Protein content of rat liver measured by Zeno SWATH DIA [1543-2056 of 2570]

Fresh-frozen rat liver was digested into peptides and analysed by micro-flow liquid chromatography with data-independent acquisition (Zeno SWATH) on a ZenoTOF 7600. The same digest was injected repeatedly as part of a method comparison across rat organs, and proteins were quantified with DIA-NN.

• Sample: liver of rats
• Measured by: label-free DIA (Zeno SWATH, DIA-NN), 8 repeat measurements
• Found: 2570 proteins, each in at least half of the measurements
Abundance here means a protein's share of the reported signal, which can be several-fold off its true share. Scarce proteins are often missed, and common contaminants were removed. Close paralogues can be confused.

1543. Cdc42bpb  37 ppm
1544. Memo1  37 ppm
1545. Pno1  37 ppm, seen in 4 of 8
1546. Ccdc22  37 ppm
1547. Dcaf11  37 ppm
1548. Tmem33  37 ppm
1549. Cdc5l  37 ppm
1550. Stab2  37 ppm
1551. Tagln  37 ppm
1552. Map2k2  37 ppm
1553. Acot7  36 ppm
1554. Ckmt2  36 ppm, seen in 5 of 8
1555. Cavin1  36 ppm
1556. Vti1b  36 ppm
1557. Ecsit  36 ppm
1558. Ptk2  36 ppm
1559. Cul3  36 ppm
1560. Aspa  36 ppm
1561. Dmac2l  36 ppm
1562. Pik3r1  36 ppm
1563. Lrrfip2  36 ppm
1564. Macf1  36 ppm
1565. Psmb8  36 ppm
1566. Copg2  36 ppm
1567. Mapre1  36 ppm
1568. Ddx46  36 ppm
1569. Prrc1  36 ppm
1570. Rab21  36 ppm
1571. Mrpl14  36 ppm
1572. Afdn  36 ppm
1573. Cavin2  36 ppm
1574. Nudt9  36 ppm
1575. Scfd1  35 ppm
1576. Osgep  35 ppm
1577. Nqo1  35 ppm
1578. Scrn2  35 ppm
1579. Mrpl11  35 ppm
1580. Qki  35 ppm
1581. Cd48  35 ppm, seen in 7 of 8
1582. Cd59  35 ppm
1583. Camk1  35 ppm
1584. Pds5b  35 ppm
1585. Yipf3  35 ppm
1586. Arl3  35 ppm
1587. Araf  35 ppm
1588. Snap29  35 ppm
1589. Nubp2  35 ppm
1590. Stambp  34 ppm, seen in 7 of 8
1591. Gsta6  34 ppm
1592. Thtpa  34 ppm
1593. Gnai3  34 ppm
1594. Aip  34 ppm
1595. Sdc2  34 ppm
1596. Grb14  34 ppm
1597. Pdlim7  34 ppm, seen in 6 of 8
1598. Srd5a1  34 ppm
1599. Akap2  34 ppm
1600. Cops3  34 ppm
1601. Ccdc93  34 ppm
1602. Taco1  34 ppm
1603. Kpna1  34 ppm
1604. Ddx21  33 ppm
1605. Cuta  33 ppm
1606. Tpr  33 ppm
1607. Magoh  33 ppm
1608. Coq5  33 ppm
1609. Cyp2d4  33 ppm
1610. Abcg2  33 ppm
1611. Isyna1  33 ppm
1612. Itsn1  33 ppm
1613. Ghitm  33 ppm
1614. Ugt1a7  33 ppm
1615. Chmp5  33 ppm
1616. Maip1  33 ppm
1617. Dek  33 ppm
1618. Ctnnbl1  32 ppm
1619. Rabggtb  32 ppm
1620. Pgam5  32 ppm
1621. Coq7  32 ppm
1622. Tmlhe  32 ppm
1623. Snap23  32 ppm
1624. Nap1l4  32 ppm
1625. Hmga1  32 ppm, seen in 7 of 8
1626. Zc3h15  32 ppm
1627. Naa11  32 ppm
1628. Nid2  32 ppm
1629. Ptpn23  32 ppm
1630. Fam98a  32 ppm
1631. Sae1  31 ppm
1632. Exoc4  31 ppm
1633. Acbd3  31 ppm
1634. Glyr1  31 ppm
1635. Glg1  31 ppm
1636. Pxn  31 ppm
1637. Mt-nd5  31 ppm
1638. Fkbp9  31 ppm
1639. Nenf  31 ppm
1640. Ciao1  31 ppm
1641. Dpep1  31 ppm
1642. Add1  31 ppm
1643. Cpne1  31 ppm
1644. Gabarapl2  31 ppm
1645. Phf5a  31 ppm
1646. Stk24  31 ppm
1647. Pex5  31 ppm
1648. Nceh1  31 ppm
1649. Washc1  31 ppm
1650. Pkn2  30 ppm, seen in 7 of 8
1651. Tmem11  30 ppm
1652. Dync1li1  30 ppm
1653. Grb2  30 ppm
1654. Ryr1  30 ppm, seen in 5 of 8
1655. G6pdx  30 ppm
1656. Atp2b1  30 ppm
1657. Apex1  30 ppm
1658. Rnf181  30 ppm
1659. Mat2b  30 ppm
1660. Agfg1  30 ppm
1661. Rock2  30 ppm
1662. Arglu1  30 ppm, seen in 7 of 8
1663. Nlrx1  30 ppm
1664. Cdk5  29 ppm, seen in 5 of 8
1665. Nptn  29 ppm, seen in 5 of 8
1666. Golga4  29 ppm
1667. U2af1l4  29 ppm
1668. Dad1  29 ppm
1669. Nr3c1  29 ppm
1670. Ptprs  29 ppm
1671. Coro7  29 ppm
1672. Taok3  29 ppm
1673. Ndufaf3  29 ppm
1674. Rheb  29 ppm
1675. Cog7  29 ppm
1676. Rock1  29 ppm
1677. Cyp2j3  29 ppm
1678. Phyhd1  29 ppm
1679. Nudt21  29 ppm
1680. Sdf4  29 ppm
1681. Acbd5  29 ppm
1682. Esrp2  29 ppm
1683. Palld  29 ppm
1684. Psph  28 ppm
1685. Krt19  28 ppm
1686. Eif2b3  28 ppm
1687. Rpa2  28 ppm
1688. Eif1a  28 ppm
1689. Dpp7  28 ppm
1690. Abhd1  28 ppm
1691. Tmco1  28 ppm
1692. Gak  28 ppm
1693. Gfer  28 ppm
1694. Ncstn  28 ppm
1695. Prkab1  28 ppm
1696. Strn  28 ppm
1697. Sil1  28 ppm
1698. Cdh17  28 ppm
1699. Cdipt  28 ppm
1700. Tmsb10  28 ppm
1701. Mrpl41  28 ppm
1702. Smc1a  28 ppm
1703. Flot2  28 ppm
1704. Gdpd1  28 ppm
1705. Map1lc3a  28 ppm
1706. Nap1l1  27 ppm, seen in 6 of 8
1707. Dync1li2  27 ppm
1708. Nxf1  27 ppm, seen in 6 of 8
1709. Sh3gl1  27 ppm, seen in 7 of 8
1710. Tollip  27 ppm
1711. Ptpn11  27 ppm
1712. Slc22a7  27 ppm
1713. Jpt2  27 ppm
1714. Tfr2  27 ppm
1715. Serpind1  27 ppm
1716. Dctn1  27 ppm
1717. Wipi2  27 ppm
1718. Ptbp3  27 ppm
1719. Ppm1f  27 ppm
1720. Tsg101  26 ppm
1721. Arfgap1  26 ppm
1722. Akap5  26 ppm
1723. Ppp1r12a  26 ppm
1724. Fcho2  26 ppm
1725. Bzw2  26 ppm
1726. Slc25a42  26 ppm
1727. Ca8  26 ppm
1728. Sgpl1  26 ppm
1729. Hexim1  26 ppm
1730. Ppp2r2a  26 ppm
1731. Mrpl42  26 ppm
1732. Mfn2  26 ppm
1733. Txndc15  26 ppm
1734. Man2c1  26 ppm
1735. Tsfm  26 ppm
1736. Uba3  26 ppm
1737. Tmx2  26 ppm
1738. Myh11  26 ppm
1739. Mfge8  26 ppm, seen in 5 of 8
1740. S100a8  26 ppm, seen in 7 of 8
1741. Hdac1  26 ppm
1742. Ubl4a  25 ppm
1743. Tgfbr3  25 ppm, seen in 6 of 8
1744. Hnf4a  25 ppm
1745. Vamp2  25 ppm
1746. Sirt2  25 ppm
1747. Ubtf  25 ppm
1748. Fam107b  25 ppm
1749. Ctbp1  25 ppm
1750. Sh3glb1  25 ppm
1751. Myg1  25 ppm
1752. F10  25 ppm
1753. Mrpl40  25 ppm
1754. Usp15  25 ppm
1755. Ndufaf4  25 ppm
1756. Yme1l1  25 ppm
1757. Mettl26  25 ppm
1758. Ggt5  25 ppm, seen in 5 of 8
1759. Abi1  25 ppm
1760. S100a4  25 ppm, seen in 7 of 8
1761. Nup93  25 ppm
1762. Sigirr  25 ppm
1763. Mcpt8  25 ppm, seen in 7 of 8
1764. Ccdc90b  25 ppm
1765. Nup210  25 ppm
1766. Grm1  24 ppm, seen in 5 of 8
1767. Ciao3  24 ppm
1768. Atp1a4  24 ppm
1769. Dynlrb1  24 ppm
1770. Prmt1  24 ppm
1771. Eif2ak2  24 ppm
1772. Crat  24 ppm
1773. Slk  24 ppm
1774. Mcts1  24 ppm
1775. P20759, Ig gamma-1 chain C region  24 ppm
1776. Hdhd2  24 ppm
1777. Rps6ka1  24 ppm
1778. Miox  24 ppm, seen in 5 of 8
1779. Gnl3  24 ppm, seen in 7 of 8
1780. Stat5b  24 ppm
1781. Commd5  24 ppm
1782. Metap2  24 ppm
1783. Ppig  24 ppm
1784. Wbp11  24 ppm
1785. Flot1  24 ppm
1786. Gosr2  24 ppm, seen in 6 of 8
1787. Mrps31  24 ppm
1788. Fuca1  24 ppm
1789. Golga5  24 ppm
1790. Pcyt1a  24 ppm
1791. Dpysl3  24 ppm
1792. Marf1  24 ppm, seen in 7 of 8
1793. Setd3  23 ppm
1794. Rbm10  23 ppm
1795. Atp1b3  23 ppm
1796. Erc2  23 ppm
1797. Nrdc  23 ppm
1798. Abhd12  23 ppm
1799. Dmac2  23 ppm, seen in 7 of 8
1800. Vps45  23 ppm
1801. Dohh  23 ppm
1802. Pdcd10  23 ppm
1803. Eif2b5  23 ppm
1804. Atxn10  23 ppm
1805. Ppp5c  23 ppm
1806. Hgs  23 ppm
1807. Wnk1  23 ppm
1808. Ngly1  22 ppm
1809. Clip2  22 ppm, seen in 4 of 8
1810. RT1-Bb  22 ppm
1811. Snf8  22 ppm
1812. Pbxip1  22 ppm
1813. Hspa1l  22 ppm, seen in 4 of 8
1814. Ier3ip1  22 ppm
1815. Rufy3  22 ppm
1816. Shc1  22 ppm
1817. Ap3m1  22 ppm, seen in 7 of 8
1818. Ermp1  22 ppm
1819. Vac14  22 ppm
1820. Ube4a  22 ppm
1821. Prkra  22 ppm
1822. Prxl2b  22 ppm, seen in 7 of 8
1823. Sugct  22 ppm
1824. Dab2  22 ppm
1825. Larp7  22 ppm
1826. Arl2  22 ppm
1827. Lipc  22 ppm
1828. Smu1  21 ppm
1829. Scyl1  21 ppm
1830. Mapre3  21 ppm
1831. Cacna1s  21 ppm, seen in 6 of 8
1832. Emd  21 ppm
1833. Rbm47  21 ppm
1834. Anp32e  21 ppm
1835. Prkaa1  21 ppm
1836. Ist1  21 ppm
1837. Eif2s3y  21 ppm
1838. Dcaf8  21 ppm
1839. Eml1  21 ppm, seen in 7 of 8
1840. Sirt5  21 ppm
1841. Hint3  21 ppm
1842. Clec4f  21 ppm
1843. Vamp7  21 ppm
1844. Gbp2  21 ppm
1845. Septin5  21 ppm
1846. Ik  21 ppm
1847. Mapk9  21 ppm
1848. Gnl1  21 ppm
1849. Smarcd2  21 ppm
1850. F9  21 ppm
1851. Ogt  21 ppm
1852. Homer1  21 ppm, seen in 7 of 8
1853. Rabif  21 ppm, seen in 7 of 8
1854. Igbp1  20 ppm
1855. Klc4  20 ppm
1856. Myo1e  20 ppm
1857. Ppt1  20 ppm
1858. Rap2b  20 ppm, seen in 7 of 8
1859. Ufsp2  20 ppm
1860. Bag1  20 ppm
1861. Zranb2  20 ppm
1862. Supv3l1  20 ppm, seen in 6 of 8
1863. Ptprf  20 ppm
1864. Mug2  20 ppm
1865. Arfip1  20 ppm
1866. Elp1  20 ppm
1867. Osbpl1a  20 ppm
1868. Mrpl16  20 ppm, seen in 7 of 8
1869. Tars2  20 ppm
1870. Hpcal1  20 ppm
1871. Oga  20 ppm
1872. Bax  20 ppm
1873. Dmd  20 ppm
1874. Cask  20 ppm
1875. Kank2  20 ppm
1876. Timm21  20 ppm, seen in 6 of 8
1877. Cul5  20 ppm
1878. Vps28  20 ppm
1879. Arfgef2  20 ppm
1880. Ppm1g  20 ppm
1881. Coq8b  20 ppm, seen in 7 of 8
1882. Smarca4  19 ppm
1883. Ubr4  19 ppm
1884. Gadd45gip1  19 ppm, seen in 7 of 8
1885. Mrpl17  19 ppm, seen in 7 of 8
1886. Thoc6  19 ppm, seen in 7 of 8
1887. C8b  19 ppm
1888. Csnk1a1  19 ppm, seen in 7 of 8
1889. Dhrs7b  19 ppm
1890. Ybx3  19 ppm, seen in 6 of 8
1891. Dpy30  19 ppm, seen in 7 of 8
1892. Pdxp  19 ppm
1893. Nup50  19 ppm
1894. Unc45a  19 ppm
1895. Cpn1  19 ppm
1896. Vav1  19 ppm, seen in 4 of 8
1897. Yes1  19 ppm
1898. Rexo2  19 ppm, seen in 7 of 8
1899. Brcc3  19 ppm
1900. Cndp1  19 ppm, seen in 5 of 8
1901. Homer2  19 ppm, seen in 5 of 8
1902. Cd1d  19 ppm, seen in 7 of 8
1903. Mybbp1a  19 ppm
1904. Gucy1b1  19 ppm
1905. Gripap1  19 ppm
1906. Manba  19 ppm
1907. Cdh1  19 ppm
1908. Add3  19 ppm
1909. Rab3gap1  19 ppm
1910. Epb41l1  19 ppm, seen in 7 of 8
1911. Mecp2  19 ppm
1912. Ppp1r2  19 ppm, seen in 7 of 8
1913. Trappc13  19 ppm
1914. Capg  18 ppm
1915. Golim4  18 ppm
1916. Rxra  18 ppm, seen in 7 of 8
1917. Cdk5rap2  18 ppm, seen in 6 of 8
1918. Mrpl10  18 ppm
1919. Stx4  18 ppm
1920. Arhgef7  18 ppm
1921. Tiprl  18 ppm
1922. Atp6v1c1  18 ppm
1923. Bcl2l1  18 ppm
1924. Abcf3  18 ppm
1925. Btd  18 ppm
1926. Edc4  18 ppm
1927. Ric8a  18 ppm
1928. Nagk  18 ppm
1929. Atp6v0a1  18 ppm
1930. Fbxo6  18 ppm, seen in 6 of 8
1931. F12  18 ppm
1932. Itpr1  18 ppm
1933. Eif2b2  18 ppm
1934. Exoc3  18 ppm
1935. Zfr  18 ppm
1936. Pctp  18 ppm
1937. Nop16  18 ppm
1938. Lgals3bp  18 ppm
1939. Pde12  18 ppm
1940. Oxr1  18 ppm
1941. Gna13  18 ppm
1942. Septin8  18 ppm, seen in 6 of 8
1943. Lamb2  18 ppm, seen in 7 of 8
1944. Tsnax  18 ppm
1945. Mrps26  18 ppm
1946. Fbln5  18 ppm
1947. Msrb1  17 ppm
1948. Ralb  17 ppm
1949. Mrpl24  17 ppm
1950. Chtop  17 ppm
1951. Mpp2  17 ppm, seen in 7 of 8
1952. Nup54  17 ppm
1953. Stx5  17 ppm
1954. Pea15  17 ppm
1955. Lamtor3  17 ppm
1956. Chchd4  17 ppm
1957. Atp7a  17 ppm, seen in 6 of 8
1958. Smndc1  17 ppm, seen in 6 of 8
1959. Wdr77  17 ppm
1960. Erc1  17 ppm
1961. Rab8b  17 ppm, seen in 6 of 8
1962. Armc10  17 ppm, seen in 5 of 8
1963. Baiap2  17 ppm
1964. Casp1  17 ppm, seen in 7 of 8
1965. Rab3gap2  17 ppm
1966. Xrcc1  17 ppm
1967. Rapgef4  17 ppm
1968. Tpst1  17 ppm
1969. Prpf6  17 ppm
1970. Mrrf  17 ppm
1971. Mtrf1l  17 ppm
1972. Akap12  17 ppm, seen in 4 of 8
1973. Fhit  17 ppm
1974. Mapk8ip3  17 ppm
1975. Nudt3  17 ppm
1976. Mrpl46  17 ppm
1977. Nup98  17 ppm
1978. Pld3  17 ppm
1979. Strn3  17 ppm
1980. Rwdd1  17 ppm
1981. Cfdp1  17 ppm
1982. Grin2b  17 ppm, seen in 4 of 8
1983. Mob4  16 ppm
1984. Katnal1  16 ppm, seen in 6 of 8
1985. Babam2  16 ppm, seen in 7 of 8
1986. Rpap3  16 ppm
1987. Ogfr  16 ppm
1988. Nckap1  16 ppm
1989. Ncald  16 ppm
1990. Aarsd1  16 ppm
1991. Mprip  16 ppm
1992. Ddx39a  16 ppm, seen in 7 of 8
1993. Sytl4  16 ppm, seen in 4 of 8
1994. Baiap2l1  16 ppm
1995. Golga2  16 ppm
1996. Gaa  16 ppm
1997. Man1b1  16 ppm
1998. Exoc5  16 ppm, seen in 7 of 8
1999. Ndufaf7  16 ppm
2000. Mrpl3  16 ppm
2001. Prrc2a  16 ppm
2002. Rwdd4  16 ppm
2003. Stx18  16 ppm
2004. Smc3  16 ppm
2005. Slmap  16 ppm
2006. Clcc1  16 ppm, seen in 6 of 8
2007. Ilf2  16 ppm, seen in 7 of 8
2008. Stx8  16 ppm
2009. Stat3  16 ppm
2010. Csnk1d  16 ppm
2011. Shtn1  16 ppm
2012. Arhgap17  16 ppm, seen in 7 of 8
2013. Clasp2  16 ppm
2014. Sart1  16 ppm
2015. Ubxn4  16 ppm
2016. Ppp4r1  16 ppm
2017. Klc1  16 ppm
2018. Rdh10  16 ppm
2019. Trip12  16 ppm
2020. Sfr1  16 ppm
2021. Abcb1  16 ppm
2022. Myo9b  16 ppm, seen in 7 of 8
2023. Arhgap35  15 ppm, seen in 7 of 8
2024. Mpi  15 ppm
2025. Exoc7  15 ppm
2026. Nup88  15 ppm, seen in 7 of 8
2027. Sh3glb2  15 ppm, seen in 7 of 8
2028. Ppp1r9b  15 ppm, seen in 6 of 8
2029. Ppme1  15 ppm
2030. Nt5c3b  15 ppm
2031. Nob1  15 ppm
2032. Ece1  15 ppm
2033. Emc3  15 ppm
2034. Ndufaf5  15 ppm, seen in 6 of 8
2035. Igfals  15 ppm
2036. Ppp6c  15 ppm
2037. Nup62  15 ppm
2038. Dcps  15 ppm
2039. Fcer1g  15 ppm, seen in 7 of 8
2040. Enoph1  15 ppm
2041. Pelo  15 ppm
2042. Prp4k  15 ppm
2043. Coq4  15 ppm
2044. Sparc  15 ppm, seen in 7 of 8
2045. Ncbp1  15 ppm
2046. Pdp2  15 ppm, seen in 7 of 8
2047. Lmf2  15 ppm
2048. Plbd2  15 ppm
2049. Mrps15  15 ppm, seen in 6 of 8
2050. Elp2  15 ppm
2051. Yars2  15 ppm, seen in 7 of 8
2052. Pik3c3  15 ppm
2053. Wdr44  15 ppm, seen in 7 of 8
2054. Gtf2b  15 ppm
2055. Dctn4  15 ppm
2056. Poglut1  15 ppm